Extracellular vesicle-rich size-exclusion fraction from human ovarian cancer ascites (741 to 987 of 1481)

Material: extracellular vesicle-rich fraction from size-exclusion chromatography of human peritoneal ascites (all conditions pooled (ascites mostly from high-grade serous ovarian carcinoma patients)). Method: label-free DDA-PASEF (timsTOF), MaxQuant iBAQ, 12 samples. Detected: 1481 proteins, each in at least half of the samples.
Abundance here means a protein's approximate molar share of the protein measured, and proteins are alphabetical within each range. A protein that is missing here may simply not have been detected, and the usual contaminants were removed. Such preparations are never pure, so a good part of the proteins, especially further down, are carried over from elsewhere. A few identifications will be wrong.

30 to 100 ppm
- ACTR1A, Alpha-centractin; annotated in: cytoplasm and cytoskeleton
- ADGRE5, Adhesion G protein-coupled receptor E5; annotated in: cell membrane and secreted
- AK1, Adenylate kinase isoenzyme 1; annotated in: cytoplasm
- AKR1A1, Aldo-keto reductase family 1 member A1; annotated in: cytoplasm and cytosol
- AOC3, Amine oxidase [copper-containing] 3; annotated in: cell membrane
- AP2A1, AP-2 complex subunit alpha-1; annotated in: cell membrane and membrane
- ARPC3, Actin-related protein 2/3 complex subunit 3; annotated in: cytoplasm and cytoskeleton
- ATP2B1, Plasma membrane calcium-transporting ATPase 1; annotated in: cell membrane and basolateral cell membrane
- ATP5PB, ATP synthase peripheral stalk subunit b, mitochondrial; annotated in: mitochondrion
- ATP5PO, ATP synthase peripheral stalk subunit OSCP, mitochondrial; annotated in: mitochondrion
- C4A, Complement C4-A; annotated in: secreted and synapse
- CACNA2D1, Voltage-dependent calcium channel subunit alpha-2/delta-1; annotated in: membrane and cell membrane
- CBR1, Carbonyl reductase [NADPH] 1; annotated in: cytoplasm
- CCT5, T-complex protein 1 subunit epsilon; annotated in: cytoplasm and cytoskeleton
- CD163, Scavenger receptor cysteine-rich type 1 protein M130; annotated in: secreted and cell membrane
- CD63, CD63 antigen; annotated in: cell membrane and lysosome
- CETP, Cholesteryl ester transfer protein; annotated in: secreted
- CFI, Complement factor I; annotated in: secreted and extracellular space
- CHP1, Calcineurin B homologous protein 1; annotated in: nucleus and cytoplasm
- CLIC3, Chloride intracellular channel protein 3; annotated in: nucleus and membrane
- CLIC6, Chloride intracellular channel protein 6; annotated in: cytoplasm and cell membrane
- COPB1, Coatomer subunit beta; annotated in: cytoplasm and Golgi
- COPB2, Coatomer subunit beta'; annotated in: cytoplasm and cytosol
- COPE, Coatomer subunit epsilon; annotated in: cytoplasm and Golgi
- COPG1, Coatomer subunit gamma-1; annotated in: cytoplasm and Golgi
- COTL1, Coactosin-like protein; annotated in: cytoplasm and cytoskeleton
- COX4I1, Cytochrome c oxidase subunit 4 isoform 1, mitochondrial; annotated in: mitochondrion
- CPN2, Carboxypeptidase N subunit 2; annotated in: secreted
- DDAH2, Putative hydrolase DDAH2; annotated in: cytoplasm and mitochondrion
- EBP, 3-beta-hydroxysteroid-Delta(8),Delta(7)-isomerase; annotated in: endoplasmic reticulum and nucleus
- EEF1B2, Elongation factor 1-beta
- EEF1D, Elongation factor 1-delta; annotated in: nucleus
- EFEMP1, EGF-containing fibulin-like extracellular matrix protein 1; annotated in: secreted and extracellular space
- EGFR, Epidermal growth factor receptor; annotated in: cell membrane and endoplasmic reticulum
- EIF3F, Eukaryotic translation initiation factor 3 subunit F; annotated in: cytoplasm
- ELANE, Neutrophil elastase; annotated in: cytoplasmic vesicle and phagosome
- ERGIC1, Endoplasmic reticulum-Golgi intermediate compartment protein 1; annotated in: endoplasmic reticulum and Golgi
- ESYT1, Extended synaptotagmin-1; annotated in: endoplasmic reticulum and cell membrane
- F5, Coagulation factor V; annotated in: secreted
- FABP5, Fatty acid-binding protein 5; annotated in: cytoplasm and nucleus
- FAM3C, Protein FAM3C; annotated in: secreted and cytoplasmic vesicle
- FCGRT, IgG receptor FcRn large subunit p51; annotated in: cell membrane and endosome membrane
- FCN1, Ficolin-1; annotated in: secreted and cell membrane
- FKBP2, Peptidyl-prolyl cis-trans isomerase FKBP2; annotated in: endoplasmic reticulum
- FOLR1, Folate receptor alpha; annotated in: cell membrane and apical cell membrane
- FOLR2, Folate receptor beta; annotated in: cell membrane and secreted
- GCA, Grancalcin; annotated in: cytoplasm and cytoplasmic granule membrane
- GNB4, Guanine nucleotide-binding protein subunit beta-4
- GSTK1, Glutathione S-transferase kappa 1; annotated in: peroxisome
- HLA-DRB1, HLA class II histocompatibility antigen, DRB1 beta chain; annotated in: cell membrane and endoplasmic reticulum
- HLA-H, Putative HLA class I histocompatibility antigen, alpha chain H; annotated in: cell membrane
- HNRNPA2B1, Heterogeneous nuclear ribonucleoproteins A2/B1; annotated in: nucleus and nucleoplasm
- IGHA2, Immunoglobulin heavy constant alpha 2; annotated in: secreted and cell membrane
- IGHV1-46, Immunoglobulin heavy variable 1-46; annotated in: secreted and cell membrane
- IGLC7, Immunoglobulin lambda constant 7; annotated in: secreted and cell membrane
- ILK, Scaffold protein ILK; annotated in: cell junction and focal adhesion
- ISG15, Ubiquitin-like protein ISG15; annotated in: cytoplasm and secreted
- LYZ, Lysozyme C; annotated in: secreted
- MACROH2A1, Core histone macro-H2A.1; annotated in: nucleus and chromosome
- MLEC, Malectin; annotated in: endoplasmic reticulum
- MPP1, 55 kDa erythrocyte membrane protein; annotated in: cell membrane and cell projection
- NPM1, Nucleophosmin; annotated in: nucleus and nucleolus
- PCOLCE, Procollagen C-endopeptidase enhancer 1; annotated in: secreted
- PRKAR2A, cAMP-dependent protein kinase type II-alpha regulatory subunit; annotated in: cytoplasm and cell membrane
- PSMB3, Proteasome subunit beta type-3; annotated in: cytoplasm and nucleus
- PTBP1, Polypyrimidine tract-binding protein 1; annotated in: nucleus
- QSOX1, Sulfhydryl oxidase 1; annotated in: Golgi and secreted
- RAB13, Ras-related protein Rab-13; annotated in: cell membrane and cytoplasmic vesicle membrane
- RAB21, Ras-related protein Rab-21; annotated in: endoplasmic reticulum and Golgi
- RACK1, Small ribosomal subunit protein RACK1; annotated in: cell membrane and cytoplasm
- RAP1A, Ras-related protein Rap-1A; annotated in: cell membrane and cytoplasm
- RPL13A, Large ribosomal subunit protein uL13; annotated in: cytoplasm
- RPL21, Large ribosomal subunit protein eL21; annotated in: cytoplasm and cytosol
- RPL28, Large ribosomal subunit protein eL28; annotated in: cytoplasm
- RPL4, Large ribosomal subunit protein uL4; annotated in: cytoplasm
- RPL8, Large ribosomal subunit protein uL2; annotated in: cytoplasm
- RPS27/RPS27L, Small ribosomal subunit protein eS27; annotated in: cytoplasm and nucleus
- RPS6, Small ribosomal subunit protein eS6; annotated in: cytoplasm and nucleus
- RRBP1, Ribosome-binding protein 1; annotated in: endoplasmic reticulum
- SCAMP2, Secretory carrier-associated membrane protein 2; annotated in: Golgi and recycling endosome membrane
- SEC13, Protein SEC13 homolog; annotated in: cytoplasmic vesicle and copii-coated vesicle membrane
- SEC61B, Protein transport protein Sec61 subunit beta; annotated in: endoplasmic reticulum
- SERPINA4, Kallistatin; annotated in: secreted
- SLC25A3, Solute carrier family 25 member 3; annotated in: mitochondrion
- SLC28A3, Solute carrier family 28 member 3; annotated in: cell membrane and endoplasmic reticulum
- SLC39A14, Metal cation symporter ZIP14; annotated in: cell membrane and apical cell membrane
- SRGAP1, SLIT-ROBO Rho GTPase-activating protein 1
- STING1, Stimulator of interferon genes protein; annotated in: endoplasmic reticulum and cytoplasm
- STX3, Syntaxin-3; annotated in: apical cell membrane and nucleus
- STX4, Syntaxin-4; annotated in: cell membrane and cell projection
- STXBP3, Syntaxin-binding protein 3; annotated in: cytoplasm and cytosol
- SVEP1, Sushi, von Willebrand factor type A, EGF and pentraxin domain-containing protein 1; annotated in: secreted and nucleus
- TFG, Protein TFG; annotated in: endoplasmic reticulum
- TMED9, Transmembrane emp24 domain-containing protein 9; annotated in: endoplasmic reticulum and Golgi
- TNFAIP2, Tumor necrosis factor alpha-induced protein 2
- TPP1, Tripeptidyl-peptidase 1; annotated in: lysosome and melanosome
- TPP2, Tripeptidyl-peptidase 2; annotated in: cytoplasm and nucleus
- TSPO, Translocator protein; annotated in: mitochondrion
- TUBB6, Tubulin beta-6 chain; annotated in: cytoplasm and cytoskeleton
- TUFM, Elongation factor Tu, mitochondrial; annotated in: mitochondrion
- UQCRC2, Cytochrome b-c1 complex subunit 2, mitochondrial; annotated in: mitochondrion
- VPS37B, Vacuolar protein sorting-associated protein 37B; annotated in: late endosome membrane

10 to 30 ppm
- ABCF1, ATP-binding cassette sub-family F member 1; annotated in: cytoplasm and nucleus
- ACSL4, Long-chain-fatty-acid--CoA ligase 4; annotated in: mitochondrion and peroxisome
- ADAM10, Disintegrin and metalloproteinase domain-containing protein 10; annotated in: cell membrane and Golgi
- ADH5, Alcohol dehydrogenase class-3; annotated in: cytoplasm
- AFM, Afamin; annotated in: secreted
- AKR7A2, Aflatoxin B1 aldehyde reductase member 2; annotated in: mitochondrion and Golgi
- ALDH9A1, 4-trimethylaminobutyraldehyde dehydrogenase; annotated in: cytoplasm and cytosol
- AP2M1, AP-2 complex subunit mu; annotated in: cell membrane and membrane
- ARHGAP1, Rho GTPase-activating protein 1; annotated in: cytoplasm
- ARL1, ADP-ribosylation factor-like protein 1; annotated in: Golgi and membrane
- ARL8B, ADP-ribosylation factor-like protein 8B; annotated in: late endosome membrane and lysosome
- ASPH, Aspartyl/asparaginyl beta-hydroxylase; annotated in: endoplasmic reticulum and sarcoplasmic reticulum membrane
- ATIC, Bifunctional purine biosynthesis protein ATIC; annotated in: cytoplasm and cytosol
- ATP5F1C, ATP synthase F(1) complex subunit gamma, mitochondrial; annotated in: mitochondrion
- ATP6V0D1, V-type proton ATPase subunit d 1; annotated in: membrane and lysosome
- ATP6V1A, V-type proton ATPase catalytic subunit A; annotated in: cytoplasm and cytosol
- BGN, Biglycan; annotated in: secreted and extracellular space
- BPIFB1, BPI fold-containing family B member 1; annotated in: secreted
- BROX, BRO1 domain-containing protein BROX; annotated in: nucleus
- CA2, Carbonic anhydrase 2; annotated in: cytoplasm and cell membrane
- CAV2, Caveolin-2; annotated in: nucleus and cytoplasm
- CCNY, Cyclin-Y; annotated in: cell membrane and nucleus
- CCT7, T-complex protein 1 subunit eta; annotated in: cytoplasm
- CD276, CD276 antigen; annotated in: membrane
- CISD1, CDGSH iron-sulfur domain-containing protein 1; annotated in: mitochondrion
- CLTA, Clathrin light chain A; annotated in: cytoplasmic vesicle membrane and membrane
- CNDP2, Cytosolic non-specific dipeptidase; annotated in: cytoplasm
- CNN2, Calponin-2
- COL4A1, Collagen alpha-1(IV) chain; annotated in: secreted and extracellular space
- CPB2, Carboxypeptidase B2; annotated in: secreted
- CRABP2, Cellular retinoic acid-binding protein 2; annotated in: cytoplasm and endoplasmic reticulum
- CRB2, Protein crumbs homolog 2; annotated in: apical cell membrane and cytoplasm
- CSNK2A1/CSNK2A3, Casein kinase II subunit alpha; annotated in: nucleus
- CYBC1, Cytochrome b-245 chaperone 1; annotated in: endoplasmic reticulum
- DARS1, Aspartate--tRNA ligase, cytoplasmic; annotated in: cytoplasm and cytosol
- DCTN2, Dynactin subunit 2; annotated in: cytoplasm and cytoskeleton
- DDX3X/DDX3Y, ATP-dependent RNA helicase DDX3X; annotated in: cell membrane and nucleus
- DSP, Desmoplakin; annotated in: cell junction and desmosome
- DYNC1H1, Cytoplasmic dynein 1 heavy chain 1; annotated in: cytoplasm and cytoskeleton
- ECH1, Delta(3,5)-Delta(2,4)-dienoyl-CoA isomerase, mitochondrial; annotated in: mitochondrion and peroxisome
- ECHS1, Enoyl-CoA hydratase, mitochondrial; annotated in: mitochondrion
- ELOB, Elongin-B; annotated in: nucleus
- EMILIN1, EMILIN-1; annotated in: secreted and extracellular space
- ENG, Endoglin; annotated in: cell membrane
- FABP4, Fatty acid-binding protein, adipocyte; annotated in: cytoplasm and nucleus
- FAS, Tumor necrosis factor receptor superfamily member 6; annotated in: cell membrane and membrane raft
- FCGR1A, High affinity immunoglobulin gamma Fc receptor I; annotated in: cell membrane
- FERMT2, Fermitin family homolog 2; annotated in: cytoplasm and cell cortex
- FHL1, Four and a half LIM domains protein 1; annotated in: cytoplasm and nucleus
- FLNB, Filamin-B; annotated in: cytoplasm and cell cortex
- FLNC, Filamin-C; annotated in: cytoplasm and membrane
- GBP1, Guanylate-binding protein 1; annotated in: cytoplasmic vesicle membrane and Golgi
- GDI1, Rab GDP dissociation inhibitor alpha; annotated in: cytoplasm and Golgi
- GIT1, ARF GTPase-activating protein GIT1; annotated in: cytoplasm and synapse
- GLUL, Glutamine synthetase; annotated in: cytoplasm and cytosol
- GPX4, Phospholipid hydroperoxide glutathione peroxidase GPX4; annotated in: mitochondrion and cytoplasm
- GSTM3, Glutathione S-transferase Mu 3; annotated in: cytoplasm
- GYG1, Glycogenin-1; annotated in: cytoplasm and nucleus
- HBE1, Hemoglobin subunit epsilon
- HEBP1, Heme-binding protein 1; annotated in: cytoplasm
- HIBADH, 3-hydroxyisobutyrate dehydrogenase, mitochondrial; annotated in: mitochondrion
- HM13, Signal peptide peptidase; annotated in: endoplasmic reticulum and membrane
- HMGB1, High mobility group protein B1; annotated in: nucleus and chromosome
- HNRNPH1, Heterogeneous nuclear ribonucleoprotein H; annotated in: nucleus and nucleoplasm
- HPCAL1/HPCA, Hippocalcin-like protein 1; annotated in: membrane
- HSD17B4, Peroxisomal multifunctional enzyme type 2; annotated in: peroxisome
- HSPA4, Heat shock 70 kDa protein 4; annotated in: cytoplasm
- HSPA9, Stress-70 protein, mitochondrial; annotated in: mitochondrion and nucleus
- IDH2, Isocitrate dehydrogenase [NADP], mitochondrial; annotated in: mitochondrion
- IGHV1-24, Immunoglobulin heavy variable 1-24; annotated in: secreted and cell membrane
- IGHV3-38, Probable non-functional immunoglobulin heavy variable 3-38; annotated in: secreted and cell membrane
- ILVBL, 2-hydroxyacyl-CoA lyase 2; annotated in: endoplasmic reticulum
- IPO5, Importin-5; annotated in: cytoplasm and nucleus
- IST1, IST1 homolog; annotated in: cytoplasmic vesicle and cytoplasm
- ITGA3, Integrin alpha-3; annotated in: cell membrane and cell projection
- KDELR2, ER lumen protein-retaining receptor 2; annotated in: endoplasmic reticulum and Golgi
- LAMTOR1, Ragulator complex protein LAMTOR1; annotated in: lysosome and late endosome membrane
- LAMTOR3, Ragulator complex protein LAMTOR3; annotated in: late endosome membrane
- LGALS9/LGALS9C/LGALS9B, Galectin-9; annotated in: cytoplasm and nucleus
- LIN7C/LIN7A, Protein lin-7 homolog C; annotated in: cell membrane and basolateral cell membrane
- LRP1, Prolow-density lipoprotein receptor-related protein 1; annotated in: cell membrane and membrane
- LTA4H, Leukotriene A-4 hydrolase; annotated in: cytoplasm
- M6PR, Cation-dependent mannose-6-phosphate receptor; annotated in: lysosome
- MAMDC2, MAM domain-containing protein 2; annotated in: secreted and extracellular space
- MAPK1, Mitogen-activated protein kinase 1; annotated in: cytoplasm and cytoskeleton
- MOB1B/MOB1A, MOB kinase activator 1B; annotated in: cytoplasm and nucleus
- MYL1, Myosin light chain 1/3, skeletal muscle isoform
- MYO1D, Unconventional myosin-Id; annotated in: cytoplasm and perikaryon
- NAPA, Alpha-soluble NSF attachment protein; annotated in: cell membrane
- NCKAP1, Nck-associated protein 1; annotated in: cell membrane and cell projection
- NCSTN, Nicastrin; annotated in: membrane and cytoplasmic vesicle membrane
- NID1, Nidogen-1; annotated in: secreted and extracellular space
- NPEPPS, Puromycin-sensitive aminopeptidase; annotated in: cytoplasm and cytosol
- NUMA1, Nuclear mitotic apparatus protein 1; annotated in: nucleus and nucleoplasm
- OAS2, 2'-5'-oligoadenylate synthase 2; annotated in: cytoplasm and perinuclear region
- ORMDL1, ORM1-like protein 1; annotated in: endoplasmic reticulum
- PABPC1/PABPC3, Polyadenylate-binding protein 1; annotated in: cytoplasm and stress granule
- PFKL, ATP-dependent 6-phosphofructokinase, liver type; annotated in: cytoplasm
- PFKP, ATP-dependent 6-phosphofructokinase, platelet type; annotated in: cytoplasm
- PGLS, 6-phosphogluconolactonase; annotated in: cytoplasm
- PICALM, Phosphatidylinositol-binding clathrin assembly protein; annotated in: cell membrane and membrane
- PLAUR, Urokinase plasminogen activator surface receptor; annotated in: cell membrane and cell projection
- PLCD1, 1-phosphatidylinositol 4,5-bisphosphate phosphodiesterase delta-1
- PLEKHO2, Pleckstrin homology domain-containing family O member 2
- PON2, Serum paraoxonase/arylesterase 2; annotated in: membrane
- PPP1CA, Serine/threonine-protein phosphatase PP1-alpha catalytic subunit; annotated in: cytoplasm and nucleus
- PPP2CA/PPP2CB, Serine/threonine-protein phosphatase 2A catalytic subunit alpha isoform; annotated in: cytoplasm and nucleus
- PRKAR1A, cAMP-dependent protein kinase type I-alpha regulatory subunit; annotated in: cell membrane
- PROM2, Prominin-2; annotated in: apical cell membrane and basolateral cell membrane
- PSMA5, Proteasome subunit alpha type-5; annotated in: cytoplasm and nucleus
- PSMD5, 26S proteasome non-ATPase regulatory subunit 5
- PSME2, Proteasome activator complex subunit 2
- PTPRJ, Receptor-type tyrosine-protein phosphatase eta; annotated in: cell membrane and cell projection
- RAB23, Ras-related protein Rab-23; annotated in: cell membrane and cytoplasm
- RBP1, Retinol-binding protein 1; annotated in: cytoplasm and lipid droplet
- RPL13, Large ribosomal subunit protein eL13; annotated in: cytoplasm
- RPL35, Large ribosomal subunit protein uL29; annotated in: cytoplasm
- RPS15A, Small ribosomal subunit protein uS8; annotated in: cytoplasm and nucleus
- SARS1, Serine--tRNA ligase, cytoplasmic; annotated in: cytoplasm and nucleus
- SEC11A, Signal peptidase complex catalytic subunit SEC11A; annotated in: endoplasmic reticulum
- SEPTIN11, Septin-11; annotated in: cytoplasm and cytoskeleton
- SEPTIN9, Septin-9; annotated in: cytoplasm and cytoskeleton
- SLC25A11, Mitochondrial 2-oxoglutarate/malate carrier protein; annotated in: mitochondrion
- SLC44A1, Choline transporter-like protein 1; annotated in: cell membrane and mitochondrion
- SMIM1, Small integral membrane protein 1; annotated in: cell membrane
- SPCS2, Signal peptidase complex subunit 2; annotated in: endoplasmic reticulum
- SPR, Sepiapterin reductase; annotated in: cytoplasm
- SRPRB, Signal recognition particle receptor subunit beta; annotated in: endoplasmic reticulum
- SSBP1, Single-stranded DNA-binding protein, mitochondrial; annotated in: mitochondrion
- ST13/ST13P4/ST13P5, Hsc70-interacting protein; annotated in: cytoplasm
- STAT1, Signal transducer and activator of transcription 1-alpha/beta; annotated in: cytoplasm and nucleus
- STT3A, Dolichyl-diphosphooligosaccharide--protein glycosyltransferase subunit STT3A; annotated in: endoplasmic reticulum
- STX11, Syntaxin-11; annotated in: membrane and Golgi
- TECR, Very-long-chain enoyl-CoA reductase; annotated in: endoplasmic reticulum
- TM9SF4, Transmembrane 9 superfamily member 4; annotated in: membrane and Golgi
- TNFAIP6, Tumor necrosis factor-inducible gene 6 protein; annotated in: secreted
- TNFAIP8, Tumor necrosis factor alpha-induced protein 8; annotated in: cytoplasm
- TUBA4A, Tubulin alpha-4A chain; annotated in: cytoplasm and cytoskeleton
- TWF1, Twinfilin-1; annotated in: cytoplasm and cytoskeleton
- UBE2N, Ubiquitin-conjugating enzyme E2 N; annotated in: nucleus and cytoplasm
- UCHL3, Ubiquitin carboxyl-terminal hydrolase isozyme L3; annotated in: cytoplasm
- UPK3BL1/UPK3BL2, Uroplakin-3b-like protein 1; annotated in: membrane
- UQCRC1, Cytochrome b-c1 complex subunit 1, mitochondrial; annotated in: mitochondrion
- VCAM1, Vascular cell adhesion protein 1; annotated in: cell membrane and secreted
- VSIG4, V-set and immunoglobulin domain-containing protein 4; annotated in: membrane